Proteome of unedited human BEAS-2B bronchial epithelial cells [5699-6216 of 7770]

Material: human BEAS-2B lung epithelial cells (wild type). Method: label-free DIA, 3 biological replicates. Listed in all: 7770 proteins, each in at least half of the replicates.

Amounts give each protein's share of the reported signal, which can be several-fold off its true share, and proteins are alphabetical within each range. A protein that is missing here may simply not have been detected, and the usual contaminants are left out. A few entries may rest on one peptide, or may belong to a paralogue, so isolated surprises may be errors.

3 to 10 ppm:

* ABCA3
* ABCB6
* ABHD17A
* ABL2
* ACAD10
* ACP6
* ACSS2
* ACTR6
* ADCY6
* ADCY9
* AGA
* AHR
* ALMS1
* AMACR
* ANKIB1
* ANKRD13D
* ANKRD26
* AP1S1
* AP3S1
* AP4B1
* APC
* APEX2
* APOL1
* ARFRP1
* ARHGAP12
* ARHGAP21
* ARHGAP31
* ARHGEF17
* ARID4B
* ASF1B
* ASPM
* ASRGL1
* ATAD5
* ATAT1
* ATF6B
* ATP5PF
* ATP7A
* ATXN1L
* AVL9
* B4GALT5
* BANP
* BCAR3
* BCORL1
* BICC1
* BLTP3A
* BNC1
* BNIP3
* BORCS5
* BRAP
* BRD7
* BRD9
* BRMS1L
* BRPF1
* C16orf87
* C18orf21
* C1orf198
* C1orf50
* C2CD2L
* C6orf120
* CALCOCO2
* CAMKK2
* CAND2
* CAPZA2
* CAV2
* CBFA2T2
* CCDC102A
* CCDC174
* CCDC82
* CCDC85B
* CCM2
* CCN2
* CCNA2
* CCPG1
* CDC20
* CDC25B
* CDC6
* CDCA2
* CDCA8
* CDV3
* CENATAC
* CENPE
* CENPL
* CENPT
* CEP250
* CEP350
* CEP57
* CERCAM
* CFB
* CHAC2
* CHKA
* CHRAC1
* CHSY1
* CIMIP1
* CLK2
* CLK3
* CMTM3
* CNNM4
* CNOT4
* CNOT8
* COMMD1
* COQ8A
* CORO2B
* COX5A
* CREB3L1
* CREG1
* CRTC3
* CTDSP2
* CTSF
* CTU2
* CXXC5
* CYBC1
* DCLK1
* DDC
* DDX28
* DDX31
* DENND2B
* DENND5A
* DHRS13
* DHX34
* DLG5
* DMXL2
* DNAJB14
* DNAJC15
* DNAJC30
* DOLPP1
* DPCD
* DPH6
* DPP8
* DROSHA
* DSE
* DUS1L
* EFEMP1
* EFNB3
* EIF2AK3
* EMSY
* EPB41
* EPM2A
* EPM2AIP1
* ERCC4
* ERCC6
* ERMP1
* ERO1B
* EVPL
* EXD2
* FAM118B
* FAM133B/FAM133A
* FAM83G
* FANCG
* FARP2
* FBH1
* FBXO21
* FBXO28
* FBXO30
* FBXO5
* FGF1
* FGFR1OP2
* FHIP2B
* FLYWCH1
* FLYWCH2
* FMN2
* FNIP1
* FOSL2
* FOXJ2
* FSTL4
* FZR1
* GALNT1
* GATD1
* GBP6
* GK
* GKAP1
* GLCE
* GNPTG
* GORAB
* GPR108
* GRAMD1A
* GRAMD2B
* GRB10
* GSTCD
* GTF2H3
* HACE1
* HASPIN
* HCLS1
* HDDC2
* HEATR5A
* HEMK2
* HERC5
* HIP1R
* HRH1
* HUS1
* HYCC1
* IBTK
* IDUA
* IFI27L2
* IFT22
* ILRUN
* INPP5A
* IRF2BP2
* ITGB3
* JUN
* KANSL1
* KANSL3
* KCMF1
* KCTD10
* KDELR3
* KDM4A
* KHNYN
* KIAA0930
* KIAA1671
* KIF5A
* KLHDC2
* KLHL11
* KLHL8
* KRTCAP2
* LAMB3
* LDLRAP1
* LENG9
* LIMK1
* LONP2
* LPXN
* LRRC8E
* LYRM4
* LZTR1
* LZTS2
* MACO1
* MAF1
* MAN2A2
* MAP2K6
* MAP3K2
* MAP3K4
* MAU2
* MAZ
* MBIP
* MCEE
* MED21
* MED26
* MED29
* METTL15
* MEX3C
* MEX3D
* MGA
* MICALL2
* MICU1
* MKLN1
* MLF1
* MLKL
* MLST8
* MND1
* MOCOS
* MON1A
* MPP2
* MPV17
* MTERF3
* MTMR10
* MYO19
* MYOM3
* MYPN
* NACC2
* NATD1
* NAXD
* NBEAL2
* NDUFAF1
* NDUFAF4
* NDUFAF6
* NDUFC1
* NDUFS5
* NDUFS6
* NEBL
* NEK2
* NEURL4
* NFRKB
* NLRP13
* NMES1
* NOL4L
* NOM1
* NOP16
* NPAT
* NR2F6
* NRBF2
* NRDE2
* NT5C3B
* NT5DC3
* NUDT12
* NUDT19
* NUP210
* OSBPL10
* OSBPL6
* PALMD
* PAM
* PAN2
* PANK2
* PARP9
* PAXIP1
* PBX3
* PCCB
* PDSS2
* PFN2
* PFN3
* PGAP4
* PHETA1
* PHF14
* PHF8
* PHKB
* PHLPP2
* PI4K2B
* PI4KB
* PIAS2
* PIGG
* PIKFYVE
* PISD
* PITPNM1
* PLAAT3
* PLEKHG3
* PLPP6
* PNMA1
* POGK
* POLR2E
* POLR3B
* POLR3E
* POLR3K
* POT1
* PPP2R2D
* PPTC7
* PRKACB
* PRMT6
* PROSER1
* PRPF18
* PRPF39
* PRR5L
* PSD3
* PTGR2
* PTPN13
* PTPN3
* PTTG1/PTTG3P/PTTG2
* PTX3
* PYCR1
* R3HCC1
* RAB2B
* RAB43
* RABEPK
* RAD1
* RAD51
* RAD54B
* RAPGEF2
* RASSF7
* RAVER2
* RBL1
* RBM23
* RBM47
* RBX1
* RC3H2
* RCCD1
* RCN3
* RECK
* RELN
* REPIN1
* RFLNA
* RFWD3
* RGS20
* RHBDD1
* RIN3
* RIOK1
* RMI1
* RMI2
* RNF14
* RNF149
* RNF4
* ROBO3
* ROGDI
* RPS6KA5
* RPUSD2
* RSAD1
* RSL24D1
* RTN2
* RTN4IP1
* RUFY3
* RUNX2
* SARDH
* SASS6
* SAT2
* SCAP
* SCAPER
* SCFD2
* SCNM1
* SCYL3
* SDCCAG8
* SECISBP2L
* SELENBP1
* SENP7
* SETDB1
* SEZ6L2
* SGCE
* SH3D19
* SIAH2
* SIK2
* SIN3B
* SIRT6
* SLC15A4
* SLC19A1
* SLC20A1
* SLC23A2
* SLC25A17
* SLC25A30
* SLC26A11
* SLC27A3
* SLC30A9
* SLC35A3
* SLC35A5
* SLC35B1
* SLC35E1
* SLC39A14
* SLC5A6
* SLC9A1
* SLU7
* SLX4
* SMIM7
* SNTA1
* SNX13
* SNX16
* SNX18
* SNX21
* SPG7
* SPHK2
* SS18L2
* SSBP4
* STAMBPL1
* STK11
* STOML1
* STRIP1
* SULT1A1
* SUPT7L
* SVIP
* SYNE1
* SYNGR3
* TACC2
* TADA1
* TAF1
* TAF4
* TANGO6
* TAPT1
* TARBP1
* TBC1D25
* TBCK
* TCAF2
* TCF12
* TCF7
* TENT4B
* TERF1
* TGFB2
* TGFBR1
* THEM4
* TIMP1
* TLCD3A
* TMCO3
* TMEM185B
* TMEM248
* TMEM59
* TMLHE
* TNFAIP3
* TNFRSF10A
* TNNC2
* TNRC6A
* TOPBP1
* TRAF3IP1
* TRAF7
* TRAPPC9
* TREX1
* TRNAU1AP
* TROAP
* TRUB2
* TTC17
* TTC7B
* TTL
* TTPAL
* TUBGCP6
* TUT1
* TUT4
* TYSND1
* UBL3
* UFSP2
* UIMC1
* UPRT
* UQCC5
* USP16
* USP36
* UVRAG
* VMA22
* VPS13B
* VPS54
* VRK2
* VRK3
* WBP4
* WDCP
* WDFY2
* WDFY3
* WDR45B
* WDR73
* WDR91
* WIPF1
* WWC3
* ZBTB11
* ZBTB21
* ZBTB4
* ZC3H18
* ZCCHC24
* ZDHHC17
* ZDHHC3
* ZMYM1
* ZMYM2
* ZNF148
* ZNF292
* ZNF396
* ZNF414
* ZNF451
* ZNF592
* ZNF687
* ZNF737
* ZNF771
* ZSCAN21